# SARS-CoV-2 nsp15 K290A endoribonuclease mutant versus wild-type virus in human alveolar type II cells, 72 hours

SARS-CoV-2 nsp15 is an endoribonuclease (EndoU) that cleaves viral RNA at uridines and thereby limits double-stranded RNA, a strong trigger of antiviral signalling. The K290A substitution removes a catalytic lysine and inactivates the enzyme. Human stem cell-derived alveolar type II cells were infected with this mutant or with wild-type virus and harvested after 72 hours.

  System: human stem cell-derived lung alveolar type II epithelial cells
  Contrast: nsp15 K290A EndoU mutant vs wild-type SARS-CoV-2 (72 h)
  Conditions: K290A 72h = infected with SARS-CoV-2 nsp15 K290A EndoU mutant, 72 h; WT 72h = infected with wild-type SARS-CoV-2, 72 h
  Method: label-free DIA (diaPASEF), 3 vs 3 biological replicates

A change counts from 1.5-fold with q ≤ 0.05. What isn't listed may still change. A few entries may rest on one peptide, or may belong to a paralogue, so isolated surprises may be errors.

Of 6056 proteins compared, 182 were higher and 63 lower in “K290A 72h” than in “WT 72h”.

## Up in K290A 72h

| gene name | accession | protein name | fold | consistent replicates |
| --- | --- | --- | --- | --- |
| IFIT2 | P09913 | Interferon-induced protein with tetratricopeptide repeats 2 | 14x | 3/3 |
| HLA-B | P01889 | HLA class I histocompatibility antigen, B alpha chain | 13x | 3/3 |
| HLA-A | P04439 | HLA class I histocompatibility antigen, A alpha chain | 13x | 3/3 |
| TNFSF10 | P50591 | Tumor necrosis factor ligand superfamily member 10 | 12x | 3/3 |
| TAPBP | O15533 | Tapasin | 12x | 3/3 |
| MT2A | P02795 | Metallothionein-2 | 11x | 3/3 |
| HLA-C | P10321 | HLA class I histocompatibility antigen, C alpha chain | 10x | 3/3 |
| OAS2 | P29728 | 2'-5'-oligoadenylate synthase 2 | 9.6x | 3/3 |
| TAP1 | Q03518 | Antigen peptide transporter 1 | 9.2x | 3/3 |
| ISG15 | P05161 | Ubiquitin-like protein ISG15 | 8.8x | 3/3 |
| TAP2 | Q03519 | Antigen peptide transporter 2 | 8.8x | 3/3 |
| MX1 | P20591 | Interferon-induced GTP-binding protein Mx1 | 8x | 3/3 |
| UBE2L6 | O14933 | Ubiquitin/ISG15-conjugating enzyme E2 L6 | 7.9x | 3/3 |
| WARS1 | P23381 | Tryptophan--tRNA ligase, cytoplasmic | 7.8x | 3/3 |
| IFIT3 | O14879 | Interferon-induced protein with tetratricopeptide repeats 3 | 7.4x | 3/3 |
| IFIT1 | P09914 | Antiviral innate immune response effector IFIT1 | 7.3x | 3/3 |
| APOL2 | Q9BQE5 | Apolipoprotein L2 | 7.1x | 3/3 |
| BST2 | Q10589 | Bone marrow stromal antigen 2 | 6.8x | 3/3 |
| MX2 | P20592 | Interferon-induced GTP-binding protein Mx2 | 6.2x | 3/3 |
| ZFP14 | Q9HCL3 | Zinc finger protein 14 homolog | 6.1x | 3/3 |
| ADAM28 | Q9UKQ2 | Disintegrin and metalloproteinase domain-containing protein 28 | 6.1x | 3/3 |
| CXCL5 | P42830 | C-X-C motif chemokine 5 | 6.1x | 3/3 |
| OASL | Q15646 | 2'-5'-oligoadenylate synthase-like protein | 5.7x | 3/3 |
| OAS3 | Q9Y6K5 | 2'-5'-oligoadenylate synthase 3 | 5.3x | 3/3 |
| PARP12 | Q9H0J9 | Protein mono-ADP-ribosyltransferase PARP12 | 5.3x | 3/3 |
| PSMB9 | P28065 | Proteasome subunit beta type-9 | 5.1x | 3/3 |
| CCL20 | P78556 | C-C motif chemokine 20 | 4.9x | 3/3 |
| OAS1 | P00973 | 2'-5'-oligoadenylate synthase 1 | 4.9x | 3/3 |
| CMPK2 | Q5EBM0 | UMP-CMP kinase 2, mitochondrial | 4.9x | 3/3 |
| B2M | P61769 | Beta-2-microglobulin | 4.9x | 3/3 |
| RSAD2 | Q8WXG1 | S-adenosylmethionine-dependent nucleotide dehydratase RSAD2 | 4.9x | 3/3 |
| NUB1 | Q9Y5A7 | NEDD8 ultimate buster 1 | 4.8x | 3/3 |
| CXCL1 | P09341 | Growth-regulated alpha protein | 4.4x | 3/3 |
| RIGI | O95786 | Antiviral innate immune response receptor RIG-I | 4.3x | 3/3 |
| IL17C | Q9P0M4 | Interleukin-17C | 4.3x | 3/3 |
| SFTPA2 | Q8IWL1 | Pulmonary surfactant-associated protein A2 | 4.3x | 3/3 |
| CD38 | P28907 | ADP-ribosyl cyclase/cyclic ADP-ribose hydrolase 1 | 4.2x | 3/3 |
| C3 | P01024 | Complement C3 | 4x | 3/3 |
| CFB | P00751 | Complement factor B | 4x | 3/3 |
| MMP13 | P45452 | Collagenase 3 | 4x | 3/3 |
| C1R | P00736 | Complement C1r subcomponent | 3.8x | 3/3 |
| CCL5 | P13501 | C-C motif chemokine 5 | 3.8x | 3/3 |
| CSF1 | P09603 | Macrophage colony-stimulating factor 1 | 3.7x | 3/3 |
| ZFAND5 | O76080 | AN1-type zinc finger protein 5 | 3.7x | 3/3 |
| RNF213 | Q63HN8 | E3 ubiquitin-protein ligase RNF213 | 3.7x | 3/3 |
| SP100 | P23497 | Nuclear autoantigen Sp-100 | 3.6x | 3/3 |
| STAT1 | P42224 | Signal transducer and activator of transcription 1-alpha/beta | 3.6x | 3/3 |
| SLC6A14 | Q9UN76 | Sodium- and chloride-dependent neutral and basic amino acid transporter B(0+) | 3.6x | 3/3 |
| IFITM3 | Q01628 | Interferon-induced transmembrane protein 3 | 3.6x | 3/3 |
| HMOX1 | P09601 | Heme oxygenase 1 | 3.5x | 3/3 |
| TLR2 | O60603 | Toll-like receptor 2 | 3.5x | 3/3 |
| LAMP3 | Q9UQV4 | Lysosome-associated membrane glycoprotein 3 | 3.5x | 3/3 |
| HLA-E | P13747 | HLA class I histocompatibility antigen, alpha chain E | 3.5x | 3/3 |
| PML | P29590 | Protein PML | 3.4x | 3/3 |
| SAMHD1 | Q9Y3Z3 | Deoxynucleoside triphosphate triphosphohydrolase SAMHD1 | 3.4x | 3/3 |
| IFI35 | P80217 | Interferon-induced 35 kDa protein | 3.4x | 3/3 |
| CEACAM1 | P13688 | Cell adhesion molecule CEACAM1 | 3.4x | 3/3 |
| CASP10 | Q92851 | Caspase-10 | 3.4x | 3/3 |
| HELZ2 | Q9BYK8 | 3'-5' exoribonuclease HELZ2 | 3.4x | 3/3 |
| POLR3C | Q9BUI4 | DNA-directed RNA polymerase III subunit RPC3 | 3.3x | 3/3 |
| TGM2 | P21980 | Protein-glutamine gamma-glutamyltransferase 2 | 3.2x | 3/3 |
| UNC93B1 | Q9H1C4 | Protein unc-93 homolog B1 | 3.1x | 3/3 |
| NMES1 | Q9C002 | Normal mucosa of esophagus-specific gene 1 protein | 3.1x | 3/3 |
| PROSER1 | Q86XN7 | Proline and serine-rich protein 1 | 3x | 3/3 |
| GBP1 | P32455 | Guanylate-binding protein 1 | 2.9x | 3/3 |
| IFIT5 | Q13325 | Interferon-induced protein with tetratricopeptide repeats 5 | 2.9x | 3/3 |
| IFIH1 | Q9BYX4 | Interferon-induced helicase C domain-containing protein 1 | 2.9x | 3/3 |
| SLC34A2 | O95436 | Sodium-dependent phosphate transport protein 2B | 2.8x | 3/3 |
| CXCL2 | P19875 | C-X-C motif chemokine 2 | 2.8x | 3/3 |
| PLSCR1 | O15162 | Phospholipid scramblase 1 | 2.8x | 3/3 |
| PPM1K | Q8N3J5 | Protein phosphatase Mn(2+)-dependent 1K | 2.8x | 3/3 |
| HERC6 | Q8IVU3 | Probable E3 ubiquitin-protein ligase HERC6 | 2.8x | 3/3 |
| NCOA7 | Q8NI08 | Nuclear receptor coactivator 7 | 2.8x | 3/3 |
| SLFN5 | Q08AF3 | Schlafen family member 5 | 2.8x | 3/3 |
| EIF2AK2 | P19525 | Interferon-induced, double-stranded RNA-activated protein kinase | 2.7x | 3/3 |
| TYMP | P19971 | Thymidine phosphorylase | 2.7x | 3/3 |
| SP140L | Q9H930 | Nuclear body protein SP140-like protein | 2.7x | 3/3 |
| SAMD9 | Q5K651 | Sterile alpha motif domain-containing protein 9 | 2.6x | 3/3 |
| TFPI2 | P48307 | Tissue factor pathway inhibitor 2 | 2.6x | 3/3 |
| UBE2E1 | P51965 | Ubiquitin-conjugating enzyme E2 E1 | 2.6x | 3/3 |
| DEGS1 | O15121 | Sphingolipid delta(4)-desaturase DES1 | 2.5x | 3/3 |
| TRIM21 | P19474 | E3 ubiquitin-protein ligase TRIM21 | 2.5x | 3/3 |
| IRF7 | Q92985 | Interferon regulatory factor 7 | 2.4x | 3/3 |
| DDX60 | Q8IY21 | Probable ATP-dependent RNA helicase DDX60 | 2.4x | 3/3 |
| EHD4 | Q9H223 | EH domain-containing protein 4 | 2.4x | 3/3 |
| CEBPD | P49716 | CCAAT/enhancer-binding protein delta | 2.4x | 3/3 |
| MORC3 | Q14149 | MORC family CW-type zinc finger protein 3 | 2.4x | 3/3 |
| OSMR | Q99650 | Oncostatin-M-specific receptor subunit beta | 2.4x | 3/3 |
| SLPI | P03973 | Antileukoproteinase | 2.3x | 3/3 |
| TNIP1 | Q15025 | TNFAIP3-interacting protein 1 | 2.3x | 3/3 |
| TMEM62 | Q0P6H9 | Transmembrane protein 62 | 2.3x | 3/3 |
| SHFL | Q9NUL5 | Shiftless antiviral inhibitor of ribosomal frameshifting protein | 2.2x | 3/3 |
| ALPL | P05186 | Alkaline phosphatase, tissue-nonspecific isozyme | 2.2x | 3/3 |
| LAP3 | P28838 | Cytosol aminopeptidase | 2.2x | 3/3 |
| B3GNT7 | Q8NFL0 | UDP-GlcNAc:betaGal beta-1,3-N-acetylglucosaminyltransferase 7 | 2.2x | 3/3 |
| RBX1 | P62877 | E3 ubiquitin-protein ligase RBX1 | 2.2x | 3/3 |
| IFNGR1 | P15260 | Interferon gamma receptor 1 | 2.2x | 3/3 |
| OGFR | Q9NZT2 | Opioid growth factor receptor | 2.2x | 3/3 |
| OTUD4 | Q01804 | OTU domain-containing protein 4 | 2.2x | 3/3 |
| STAT3 | P40763 | Signal transducer and activator of transcription 3 | 2.1x | 3/3 |
| SLC16A3 | O15427 | Monocarboxylate transporter 4 | 2.1x | 3/3 |
| LYN | P07948 | Tyrosine-protein kinase Lyn | 2.1x | 3/3 |
| PSMB8 | P28062 | Proteasome subunit beta type-8 | 2.1x | 3/3 |
| STAT2 | P52630 | Signal transducer and activator of transcription 2 | 2.1x | 3/3 |
| GON7 | Q9BXV9 | EKC/KEOPS complex subunit GON7 | 2.1x | 3/3 |
| PRKD2 | Q9BZL6 | Serine/threonine-protein kinase D2 | 2.1x | 3/3 |
| NAMPT | P43490 | Nicotinamide phosphoribosyltransferase | 2x | 3/3 |
| TNFAIP2 | Q03169 | Tumor necrosis factor alpha-induced protein 2 | 2x | 3/3 |
| ABCD1 | P33897 | ATP-binding cassette sub-family D member 1 | 2x | 3/3 |
| ZNF593 | O00488 | Zinc finger protein 593 | 2x | 3/3 |
| SOD2 | P04179 | Superoxide dismutase [Mn], mitochondrial | 2x | 3/3 |
| RWDD1 | Q9H446 | RWD domain-containing protein 1 | 2x | 3/3 |
| BTC | P35070 | Probetacellulin | 2x | 3/3 |
| SOAT1 | P35610 | Sterol O-acyltransferase 1 | 2x | 3/3 |
| GSDMD | P57764 | Gasdermin-D | 1.9x | 3/3 |
| DDX39A | O00148 | ATP-dependent RNA helicase DDX39A | 1.9x | 3/3 |
| SGPP2 | Q8IWX5 | Sphingosine-1-phosphate phosphatase 2 | 1.9x | 3/3 |
| SP110 | Q9HB58 | Sp110 nuclear body protein | 1.9x | 3/3 |
| BCL2L13 | Q9BXK5 | Bcl-2-like protein 13 | 1.9x | 3/3 |
| GOPC | Q9HD26 | Golgi-associated PDZ and coiled-coil motif-containing protein | 1.9x | 3/3 |
| TNFAIP3 | P21580 | Tumor necrosis factor alpha-induced protein 3 | 1.9x | 3/3 |
| DTX3L | Q8TDB6 | E3 ubiquitin-protein ligase DTX3L | 1.8x | 3/3 |
| TLR3 | O15455 | Toll-like receptor 3 | 1.8x | 3/3 |
| STEAP4 | Q687X5 | Metalloreductase STEAP4 | 1.8x | 3/3 |
| PHACTR4 | Q8IZ21 | Phosphatase and actin regulator 4 | 1.8x | 3/3 |
| SPATS2L | Q9NUQ6 | SPATS2-like protein | 1.8x | 3/3 |
| DNAJA1 | P31689 | DnaJ homolog subfamily A member 1 | 1.8x | 3/3 |
| STS | P08842 | Steryl-sulfatase | 1.8x | 3/3 |
| FMR1 | Q06787 | Fragile X messenger ribonucleoprotein 1 | 1.8x | 3/3 |
| SUMO1 | P63165 | Small ubiquitin-related modifier 1 | 1.8x | 3/3 |
| STAU1 | O95793 | Double-stranded RNA-binding protein Staufen homolog 1 | 1.7x | 3/3 |
| PTGS2 | P35354 | Prostaglandin G/H synthase 2 | 1.7x | 3/3 |
| PARP9 | Q8IXQ6 | Protein mono-ADP-ribosyltransferase PARP9 | 1.7x | 3/3 |
| GNB4 | Q9HAV0 | Guanine nucleotide-binding protein subunit beta-4 | 1.7x | 3/3 |
| GTPBP1 | O00178 | GTP-binding protein 1 | 1.7x | 3/3 |
| H1-0 | P07305 | Histone H1.0 | 1.7x | 3/3 |
| ATXN10 | Q9UBB4 | Ataxin-10 | 1.7x | 3/3 |
| PNKD | Q8N490 | Probable thioesterase PNKD | 1.7x | 3/3 |
| RAB12 | Q6IQ22 | Ras-related protein Rab-12 | 1.7x | 3/3 |
| TMEM165 | Q9HC07 | Putative divalent cation/proton antiporter TMEM165 | 1.6x | 3/3 |
| RRBP1 | Q9P2E9 | Ribosome-binding protein 1 | 1.6x | 3/3 |
| ADAR | P55265 | Double-stranded RNA-specific adenosine deaminase | 1.6x | 3/3 |
| PNPT1 | Q8TCS8 | Polyribonucleotide nucleotidyltransferase 1, mitochondrial | 1.6x | 3/3 |
| F3 | P13726 | Tissue factor | 1.6x | 3/3 |
| PARP14 | Q460N5 | Protein mono-ADP-ribosyltransferase PARP14 | 1.6x | 3/3 |
| NHERF2 | Q15599 | Na(+)/H(+) exchange regulatory cofactor NHE-RF2 | 1.6x | 3/3 |
| FTH1 | P02794 | Ferritin heavy chain | 1.5x | 3/3 |

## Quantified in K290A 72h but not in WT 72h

| gene name | accession | protein name | replicates detected |
| --- | --- | --- | --- |
| CXCL11 | O14625 | C-X-C motif chemokine 11 | 3/3 |
| IFI16 | Q16666 | Gamma-interferon-inducible protein 16 | 3/3 |
| STARD5 | Q9NSY2 | StAR-related lipid transfer protein 5 | 3/3 |
| CD40 | P25942 | Tumor necrosis factor receptor superfamily member 5 | 3/3 |
| NCOA4 | Q13772 | Nuclear receptor coactivator 4 | 3/3 |
| DCP1A | Q9NPI6 | mRNA-decapping enzyme 1A | 3/3 |
| ARHGAP27 | Q6ZUM4 | Rho GTPase-activating protein 27 | 3/3 |
| TLE1/TLE4 | Q04724 | Transducin-like enhancer protein 1 | 3/3 |
| APOL1 | O14791 | Apolipoprotein L1 | 3/3 |
| ZNF385B | Q569K4 | Zinc finger protein 385B | 3/3 |
| KCNJ2 | P63252 | Inward rectifier potassium channel 2 | 3/3 |
| ADAM8 | P78325 | Disintegrin and metalloproteinase domain-containing protein 8 | 3/3 |
| USP3 | Q9Y6I4 | Ubiquitin carboxyl-terminal hydrolase 3 | 3/3 |
| CBX4 | O00257 | E3 SUMO-protein ligase CBX4 | 3/3 |
| PLA1A | Q53H76 | Phospholipase A1 member A | 3/3 |
| IL4I1 | Q96RQ9 | L-amino-acid oxidase | 3/3 |
| ABRAXAS1 | Q6UWZ7 | BRCA1-A complex subunit Abraxas 1 | 3/3 |
| MCL1 | Q07820 | Induced myeloid leukemia cell differentiation protein Mcl-1 | 3/3 |
| SPAG5 | Q96R06 | Sperm-associated antigen 5 | 3/3 |
| RTP4 | Q96DX8 | Receptor-transporting protein 4 | 3/3 |
| PI3 | P19957 | Elafin | 3/3 |
| CYTH1 | Q15438 | Cytohesin-1 | 3/3 |
| SH3TC1 | Q8TE82 | SH3 domain and tetratricopeptide repeat-containing protein 1 | 3/3 |
| GBP3 | Q9H0R5 | Guanylate-binding protein 3 | 3/3 |
| NMRK1 | Q9NWW6 | Nicotinamide riboside kinase 1 | 3/3 |
| TBC1D22A | Q8WUA7 | TBC1 domain family member 22A | 3/3 |
| C1S | P09871 | Complement C1s subcomponent | 3/3 |
| PEX16 | Q9Y5Y5 | Peroxisomal membrane protein PEX16 | 3/3 |
| ZMYM4 | Q5VZL5 | Zinc finger MYM-type protein 4 | 3/3 |
| CXCL17 | Q6UXB2 | C-X-C motif chemokine 17 | 3/3 |
| LCN2 | P80188 | Neutrophil gelatinase-associated lipocalin | 3/3 |
| NAA80 | Q93015 | N-alpha-acetyltransferase 80 | 3/3 |
| ZBP1 | Q9H171 | Z-DNA-binding protein 1 | 3/3 |
| PIGR | P01833 | Polymeric immunoglobulin receptor | 3/3 |
| TRMT6 | Q9UJA5 | tRNA (adenine(58)-N(1))-methyltransferase non-catalytic subunit TRM6 | 3/3 |

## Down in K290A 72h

| symbol | protein id | protein name | matched species | fold | consistent replicates |
| --- | --- | --- | --- | --- | --- |
| 9b | P0DTD2 | ORF9b protein | Severe acute respiratory syndrome coronavirus 2 | 5.7x | 3/3 |
| 6 | P0DTC6 | ORF6 protein | Severe acute respiratory syndrome coronavirus 2 | 4.7x | 3/3 |
| TOMM6 | Q96B49 | Mitochondrial import receptor subunit TOM6 homolog | Homo sapiens | 3.3x | 3/3 |
| 8 | P0DTC8 | ORF8 protein | Severe acute respiratory syndrome coronavirus 2 | 3.2x | 3/3 |
| COL3A1 | P02461 | Collagen alpha-1(III) chain | Homo sapiens | 3.2x | 3/3 |
| 3a | P0DTC3 | ORF3a protein | Severe acute respiratory syndrome coronavirus 2 | 2.7x | 3/3 |
| KREMEN1 | Q96MU8 | Kremen protein 1 | Homo sapiens | 2.7x | 3/3 |
| COL4A4 | P53420 | Collagen alpha-4(IV) chain | Homo sapiens | 2.6x | 3/3 |
| FRAS1 | Q86XX4 | Extracellular matrix organizing protein FRAS1 | Homo sapiens | 2.6x | 3/3 |
| ICAM4 | Q14773 | Intercellular adhesion molecule 4 | Homo sapiens | 2.5x | 3/3 |
| M | P0DTC5 | Membrane protein | Severe acute respiratory syndrome coronavirus 2 | 2.5x | 3/3 |
| CCN1 | O00622 | CCN family member 1 | Homo sapiens | 2.5x | 3/3 |
| CLDN6 | P56747 | Claudin-6 | Homo sapiens | 2.4x | 3/3 |
| THBD | P07204 | Thrombomodulin | Homo sapiens | 2.4x | 3/3 |
| TOMM7 | Q9P0U1 | Mitochondrial import receptor subunit TOM7 homolog | Homo sapiens | 2.3x | 3/3 |
| CD276 | Q5ZPR3 | CD276 antigen | Homo sapiens | 2.3x | 3/3 |
| YIPF2 | Q9BWQ6 | Protein YIPF2 | Homo sapiens | 2.3x | 3/3 |
| CCN2 | P29279 | CCN family member 2 | Homo sapiens | 2.3x | 3/3 |
| EMC6 | Q9BV81 | ER membrane protein complex subunit 6 | Homo sapiens | 2.1x | 3/3 |
| S | P0DTC2 | Spike glycoprotein | Severe acute respiratory syndrome coronavirus 2 | 2.1x | 3/3 |
| MTO1 | Q9Y2Z2 | 5-taurinomethyluridine-[tRNA] synthase subunit MTO1, mitochondrial | Homo sapiens | 2.1x | 3/3 |
| PLA2G15 | Q8NCC3 | Lysosomal phospholipase A and acyltransferase | Homo sapiens | 2x | 3/3 |
| COA3 | Q9Y2R0 | Cytochrome c oxidase assembly factor 3 homolog, mitochondrial | Homo sapiens | 2x | 3/3 |
| VCAN | P13611 | Versican core protein | Homo sapiens | 2x | 3/3 |
| rep | P0DTD1 | Replicase polyprotein 1ab | Severe acute respiratory syndrome coronavirus 2 | 2x | 3/3 |
| FKBP1B | P68106 | Peptidyl-prolyl cis-trans isomerase FKBP1B | Homo sapiens | 2x | 2/2 |
| CPE | P16870 | Carboxypeptidase E | Homo sapiens | 2x | 3/3 |
| MGST3 | O14880 | Glutathione S-transferase 3, mitochondrial | Homo sapiens | 1.9x | 3/3 |
| CFAP206 | Q8IYR0 | Cilia- and flagella-associated protein 206 | Homo sapiens | 1.9x | 3/3 |
| ADGRG6 | Q86SQ4 | Adhesion G-protein coupled receptor G6 | Homo sapiens | 1.9x | 3/3 |
| ENDOG | Q14249 | Endonuclease G, mitochondrial | Homo sapiens | 1.9x | 3/3 |
| SORT1 | Q99523 | Sortilin | Homo sapiens | 1.9x | 3/3 |
| N | P0DTC9 | Nucleoprotein | Severe acute respiratory syndrome coronavirus 2 | 1.9x | 3/3 |
| PPT1 | P50897 | Palmitoyl-protein thioesterase 1 | Homo sapiens | 1.8x | 3/3 |
| ABCC5 | O15440 | ATP-binding cassette sub-family C member 5 | Homo sapiens | 1.8x | 3/3 |
| LRP1 | Q07954 | Prolow-density lipoprotein receptor-related protein 1 | Homo sapiens | 1.8x | 3/3 |
| TIMM8A | O60220 | Mitochondrial import inner membrane translocase subunit Tim8 A | Homo sapiens | 1.8x | 3/3 |
| MXRA8 | Q9BRK3 | Matrix remodeling-associated protein 8 | Homo sapiens | 1.8x | 3/3 |
| ASAH1 | Q13510 | Acid ceramidase | Homo sapiens | 1.8x | 3/3 |
| PXDN | Q92626 | Peroxidasin homolog | Homo sapiens | 1.8x | 3/3 |
| ANOS1 | P23352 | Anosmin-1 | Homo sapiens | 1.8x | 3/3 |
| TIMM8B | Q9Y5J9 | Mitochondrial import inner membrane translocase subunit Tim8 B | Homo sapiens | 1.8x | 3/3 |
| H2BC13 | Q99880 | Histone H2B type 1-L | Homo sapiens | 1.8x | 3/3 |
| FZD2 | Q14332 | Frizzled-2 | Homo sapiens | 1.8x | 3/3 |
| TTYH3 | Q9C0H2 | Protein tweety homolog 3 | Homo sapiens | 1.8x | 3/3 |
| POLG2 | Q9UHN1 | DNA polymerase subunit gamma-2 | Homo sapiens | 1.7x | 3/3 |
| MFGE8 | Q08431 | Lactadherin | Homo sapiens | 1.7x | 3/3 |
| PLXNA1 | Q9UIW2 | Plexin-A1 | Homo sapiens | 1.7x | 3/3 |
| CNTN1 | Q12860 | Contactin-1 | Homo sapiens | 1.7x | 3/3 |
| COL12A1 | Q99715 | Collagen alpha-1(XII) chain | Homo sapiens | 1.6x | 3/3 |
| FREM2 | Q5SZK8 | FRAS1-related extracellular matrix protein 2 | Homo sapiens | 1.6x | 3/3 |
| IGF2R | P11717 | Cation-independent mannose-6-phosphate receptor | Homo sapiens | 1.6x | 3/3 |
| MRPL21 | Q7Z2W9 | Large ribosomal subunit protein bL21m | Homo sapiens | 1.6x | 3/3 |
| ATP5ME | P56385 | ATP synthase F(0) complex subunit e, mitochondrial | Homo sapiens | 1.6x | 3/3 |
| DPP7 | Q9UHL4 | Dipeptidyl peptidase 2 | Homo sapiens | 1.6x | 3/3 |
| CXADR | P78310 | Coxsackievirus and adenovirus receptor | Homo sapiens | 1.6x | 3/3 |
| SMIM20 | Q8N5G0 | Small integral membrane protein 20 | Homo sapiens | 1.6x | 3/3 |
| GDPD1 | Q8N9F7 | Lysophospholipase D GDPD1 | Homo sapiens | 1.6x | 3/3 |
| CLN5 | O75503 | Bis(monoacylglycero)phosphate synthase CLN5 | Homo sapiens | 1.6x | 3/3 |
| NUDT19 | A8MXV4 | Acyl-coenzyme A diphosphatase NUDT19 | Homo sapiens | 1.5x | 3/3 |
| ITGB5 | P18084 | Integrin beta-5 | Homo sapiens | 1.5x | 3/3 |
| FADS2 | O95864 | Acyl-CoA 6-desaturase | Homo sapiens | 1.5x | 3/3 |
| PBXIP1 | Q96AQ6 | Pre-B-cell leukemia transcription factor-interacting protein 1 | Homo sapiens | 1.5x | 3/3 |

Interferon-stimulated genes lead the increases with the mutant, including IFIT1-3, MX1, MX2, the OAS family, ISG15, PARP12 and the immunoproteasome subunit PSMB9. MHC class I chains, TAP1, TAP2 and tapasin also rise, alongside the chemokines CXCL5, CCL20 and CXCL11. Viral proteins such as ORF9b, ORF6, ORF8, ORF3a, spike and membrane protein are lower, fitting weaker replication of the catalytically dead virus.